# Proteins released by unstimulated human blood platelets (1 to 210 of 1898)

Platelets freshly isolated from human blood were suspended in RPMI culture medium, left without stimulation for three hours, and then pelleted so that only the cell-free supernatant was analysed. Platelets are anucleate cell fragments that store proteins in alpha-granules and release them on activation. The study used this material as the baseline for asking how platelets shape inflammasome activation in innate immune cells.

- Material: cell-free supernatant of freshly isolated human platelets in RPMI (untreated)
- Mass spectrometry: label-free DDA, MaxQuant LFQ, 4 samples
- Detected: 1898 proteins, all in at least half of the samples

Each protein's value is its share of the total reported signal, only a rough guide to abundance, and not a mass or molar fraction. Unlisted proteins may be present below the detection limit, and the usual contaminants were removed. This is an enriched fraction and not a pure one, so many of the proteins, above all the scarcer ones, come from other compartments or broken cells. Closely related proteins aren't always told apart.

1. ALB Albumin	13%
2. THBS1 Thrombospondin-1	10%
3. FGA Fibrinogen alpha chain	4.5%
4. FGG Fibrinogen gamma chain	4.3%
5. FLNA Filamin-A	3.4%
6. ACTG1 Actin, cytoplasmic 2	3.2%
7. PPBP Platelet basic protein	3.1%
8. TLN1 Talin-1	3%
9. FGB Fibrinogen beta chain	2.9%
10. TF Serotransferrin	2.3%
11. MYH9 Myosin-9	2.2%
12. VCL Vinculin	1.5%
13. A2M Alpha-2-macroglobulin	1.2%
14. LTBP1 Latent-transforming growth factor beta-binding protein 1	1%
15. MMRN1 Multimerin-1	1%
16. APOA1 Apolipoprotein A-I	1%
17. PF4 Platelet factor 4	0.98%
18. VWF von Willebrand factor	0.96%
19. DKFZp686J1372 Epididymis luminal protein 189	0.92%
20. SERPINA1 Alpha-1-antitrypsin	0.9%
21. HP Haptoglobin	0.89%
22. ITGB3 Integrin beta-3	0.81%
23. C3 Complement C3	0.76%
24. YWHAZ 14-3-3 protein zeta/delta	0.7%
25. ACTN1 Alpha-actinin-1	0.57%
26. TPM4 Tropomyosin alpha-4 chain	0.54%
27. CFL1 Cofilin-1	0.51%
28. F13A1 Coagulation factor XIII A chain	0.41%
29. FERMT3 Fermitin family homolog 3	0.4%
30. PKM Pyruvate kinase PKM	0.4%
31. SPARC SPARC	0.39%
32. TAGLN2 Transgelin-2	0.37%
33. ITGA2B Integrin alpha-IIb	0.37%
34. PFN1 Profilin-1	0.36%
35. ALDOA Fructose-bisphosphate aldolase A	0.35%
36. FN1 Fibronectin	0.31%
37. NID1 Nidogen-1	0.31%
38. F5 Coagulation factor V	0.31%
39. CAP1 Adenylyl cyclase-associated protein 1	0.3%
40. ENO1 Alpha-enolase	0.28%
41. TUBA1B Tubulin alpha-1B chain	0.28%
42. PROS1 Vitamin K-dependent protein S	0.28%
43. APP Amyloid-beta precursor protein	0.27%
44. MSN Moesin	0.27%
45. GP1BA Platelet glycoprotein Ib alpha chain	0.26%
46. HSPA8 Heat shock cognate 71 kDa protein	0.26%
47. GP5 Platelet glycoprotein V	0.25%
48. ACTN4 Alpha-actinin-4	0.24%
49. APOB Apolipoprotein B-100	0.23%
50. TMSB4 Thymosin beta-4	0.23%
51. RAP1B Ras-related protein Rap-1b	0.23%
52. WDR1 WD repeat-containing protein 1	0.23%
53. CALD1 Caldesmon	0.22%
54. CAVIN2 Caveolae-associated protein 2	0.22%
55. GAPDH Glyceraldehyde-3-phosphate dehydrogenase	0.22%
56. CLU Clusterin	0.22%
57. CFH Complement factor H	0.22%
58. GSN Gelsolin	0.2%
59. CP Ceruloplasmin	0.2%
60. C4A Complement C4-A	0.2%
61. MYL6 Myosin light polypeptide 6	0.19%
62. SERPINA3 Alpha-1-antichymotrypsin	0.19%
63. ZYX Zyxin	0.18%
64. ORM1 Alpha-1-acid glycoprotein 1	0.18%
65. ILK Scaffold protein ILK	0.18%
66. TGFB1 Transforming growth factor beta-1 proprotein	0.18%
67. PLG Plasminogen	0.17%
68. LIMS1 LIM and senescent cell antigen-like-containing domain protein 1	0.16%
69. LDHB L-lactate dehydrogenase B chain	0.16%
70. IGLC2/IGLC3/IGLC6 Immunoglobulin lambda constant 2	0.16%
71. TPM1 Tropomyosin 1	0.16%
72. PDIA3 Protein disulfide-isomerase A3	0.16%
73. IGHA1 Immunoglobulin heavy constant alpha 1	0.16%
74. CALM Calmodulin	0.16%
75. PDLIM1 PDZ and LIM domain protein 1	0.16%
76. PGK1 Phosphoglycerate kinase 1	0.16%
77. TUBB1 Tubulin beta-1 chain	0.15%
78. SRGN Serglycin	0.15%
79. SH3BGRL3 SH3 domain-binding glutamic acid-rich-like protein 3	0.15%
80. SLC25A6/SLC25A4 ADP/ATP translocase 3	0.14%
81. HSPA5 Endoplasmic reticulum chaperone BiP	0.14%
82. APOA2 Apolipoprotein A-II	0.14%
83. CORO1C Coronin-1C	0.14%
84. TUBB4B Tubulin beta-4B chain	0.13%
85. IGHG3 Immunoglobulin heavy constant gamma 3	0.13%
86. GC Vitamin D-binding protein	0.13%
87. CFB Complement factor B	0.13%
88. HPX Hemopexin	0.12%
89. CCL5 C-C motif chemokine 5	0.12%
90. CALU Calumenin	0.12%
91. SELP P-selectin	0.12%
92. YWHAG 14-3-3 protein gamma	0.12%
93. GSTO1 Glutathione S-transferase omega-1	0.11%
94. EMILIN1 EMILIN-1	0.11%
95. RSU1 Ras suppressor protein 1	0.11%
96. COTL1 Coactosin-like protein	0.11%
97. CALR Calreticulin	0.11%
98. P4HB Protein disulfide-isomerase	0.11%
99. DSP Desmoplakin	0.11%
100. TPI1 Triosephosphate isomerase	0.11%
101. TUBA4A Tubulin alpha-4A chain	0.1%
102. YWHAE 14-3-3 protein epsilon	0.1%
103. MYL12B/MYL9 Myosin regulatory light chain 12B	0.1%
104. VASP Vasodilator-stimulated phosphoprotein	0.1%
105. PLEK Pleckstrin	0.099%
106. APOA4 Apolipoprotein A-IV	0.098%
107. PLEC Plectin	0.096%
108. ITIH4 Inter-alpha-trypsin inhibitor heavy chain H4	0.096%
109. PPIA Peptidyl-prolyl cis-trans isomerase A	0.095%
110. SERPINE1 Plasminogen activator inhibitor 1	0.095%
111. ARHGDIB Rho GDP-dissociation inhibitor 2	0.093%
112. CORO1A Coronin-1A	0.092%
113. STOM Stomatin	0.091%
114. RAB11B/RAB11A Ras-related protein Rab-11B	0.091%
115. PARVB Beta-parvin	0.089%
116. ATP2A3 Sarcoplasmic/endoplasmic reticulum calcium ATPase 3	0.088%
117. IGHG2 Immunoglobulin heavy constant gamma 2	0.086%
118. KNG1 Kininogen-1	0.085%
119. CLTC Clathrin heavy chain 1	0.083%
120. CD9 CD9 antigen	0.083%
121. CTTN Src substrate cortactin	0.082%
122. AHSG Alpha-2-HS-glycoprotein	0.082%
123. CSRP1 Cysteine and glycine-rich protein 1	0.081%
124. CLIC1 Chloride intracellular channel protein 1	0.08%
125. LASP1 LIM and SH3 domain protein 1	0.08%
126. IGHG4 Immunoglobulin heavy constant gamma 4	0.079%
127. PPIB Peptidyl-prolyl cis-trans isomerase B	0.077%
128. CAT Catalase	0.076%
129. BIN2 Bridging integrator 2	0.074%
130. APOE Apolipoprotein E	0.074%
131. A0A1W2PNV4 Actin-related protein 2/3 complex subunit 1A	0.074%
132. HSP90AB1 Heat shock protein HSP 90-beta	0.074%
133. PECAM1 Platelet endothelial cell adhesion molecule	0.071%
134. HSP90B1 Endoplasmin	0.071%
135. CNN2 Calponin-2	0.07%
136. VCP Transitional endoplasmic reticulum ATPase	0.069%
137. ITIH2 Inter-alpha-trypsin inhibitor heavy chain H2	0.068%
138. VTN Vitronectin	0.066%
139. IGKV3-20/IGKV3D-20 Immunoglobulin kappa variable 3-20	0.066%
140. SOD1 Superoxide dismutase [Cu-Zn]	0.066%
141. SND1 Staphylococcal nuclease domain-containing protein 1	0.066%
142. ACTR3 Actin-related protein 3	0.065%
143. PRDX6 Peroxiredoxin-6	0.064%
144. TIMP1 Metalloproteinase inhibitor 1	0.064%
145. IGKV3-15/IGKV3D-15/IGKV3D-7 Immunoglobulin kappa variable 3-15	0.064%
146. CAPN1 Calpain-1 catalytic subunit	0.063%
147. SERPINB1 Leukocyte elastase inhibitor	0.062%
148. SRC Proto-oncogene tyrosine-protein kinase Src	0.062%
149. B2M Beta-2-microglobulin	0.062%
150. LDHA L-lactate dehydrogenase A chain	0.061%
151. APOH Beta-2-glycoprotein 1	0.061%
152. HLA-A HLA class I histocompatibility antigen, A alpha chain	0.061%
153. HSPA1B/HSPA1A Heat shock 70 kDa protein 1B	0.06%
154. RAB27B Ras-related protein Rab-27B	0.06%
155. GP1BB Platelet glycoprotein Ib beta chain	0.06%
156. SERPINC1 Antithrombin-III	0.059%
157. SERPING1 Plasma protease C1 inhibitor	0.059%
158. PARK7 Parkinson disease protein 7	0.058%
159. SOD2 Superoxide dismutase [Mn], mitochondrial	0.058%
160. PSAP Prosaposin	0.056%
161. APOD Apolipoprotein D	0.056%
162. CA2 Carbonic anhydrase 2	0.056%
163. A1BG Alpha-1B-glycoprotein	0.055%
164. HSP90AA1 Heat shock protein HSP 90-alpha	0.055%
165. F2 Prothrombin	0.054%
166. GPI Glucose-6-phosphate isomerase	0.054%
167. YWHAH 14-3-3 protein eta	0.054%
168. TXN Thioredoxin	0.053%
169. NID2 Nidogen-2	0.052%
170. ARPC2 Actin-related protein 2/3 complex subunit 2	0.052%
171. ITGB1 Integrin beta-1	0.052%
172. FHL1 Four and a half LIM domains protein 1	0.05%
173. HRG Histidine-rich glycoprotein	0.05%
174. SLC2A3/SLC2A14 Solute carrier family 2, facilitated glucose transporter member 3	0.05%
175. GP9 Platelet glycoprotein IX	0.048%
176. IQGAP2 Ras GTPase-activating-like protein IQGAP2	0.048%
177. AZGP1 Zinc-alpha-2-glycoprotein	0.046%
178. RTN4 Reticulon-4	0.046%
179. ATP5F1A ATP synthase F(1) complex subunit alpha, mitochondrial	0.046%
180. RAB1B Ras-related protein Rab-1B	0.046%
181. CCN2 CCN family member 2	0.046%
182. PRDX1 Peroxiredoxin-1	0.045%
183. C5 Complement C5	0.045%
184. SERPINE2 Glia-derived nexin	0.044%
185. NEXN Nexilin	0.043%
186. NME2 Nucleoside diphosphate kinase B	0.043%
187. GDI2 Rab GDP dissociation inhibitor beta	0.043%
188. RPS27A Ubiquitin-ribosomal protein eS31 fusion protein	0.042%
189. ACTC1/ACTA1/ACTA2/… Actin, alpha cardiac muscle 1	0.042%
190. HSPB1 Heat shock protein beta-1	0.042%
191. ENDOD1 Endonuclease domain-containing 1 protein	0.041%
192. HPSE Heparanase	0.041%
193. ARPC5 Actin-related protein 2/3 complex subunit 5	0.04%
194. SERPINF2 Alpha-2-antiplasmin	0.039%
195. PNP Purine nucleoside phosphorylase	0.039%
196. SPTBN2 Spectrin beta chain, non-erythrocytic 2	0.038%
197. IGHV3-7/IGHV3-21/IGHV3-48/… Immunoglobulin heavy variable 3-7	0.038%
198. ROCK2 Rho-associated protein kinase 2	0.038%
199. TREML1 Trem-like transcript 1 protein	0.037%
200. GANAB Neutral alpha-glucosidase AB	0.037%
201. PGD 6-phosphogluconate dehydrogenase, decarboxylating	0.037%
202. ASL Argininosuccinate lyase	0.037%
203. RAB10 Ras-related protein Rab-10	0.037%
204. HSPD1 60 kDa heat shock protein, mitochondrial	0.037%
205. AFM Afamin	0.036%
206. ARPC4 Actin-related protein 2/3 complex subunit 4	0.036%
207. TKT Transketolase	0.036%
208. RARRES2 Retinoic acid receptor responder protein 2	0.036%
209. RAC1 Ras-related C3 botulinum toxin substrate 1	0.036%
210. CANX Calnexin	0.036%

Alpha-granule cargo such as thrombospondin-1, platelet basic protein, platelet factor 4, multimerin-1 and von Willebrand factor ranks high, alongside cytoskeletal proteins like filamin-A, talin-1 and myosin-9. Albumin, fibrinogen and transferrin are also prominent, and probably come largely from plasma carried over during platelet isolation rather than from platelet secretion.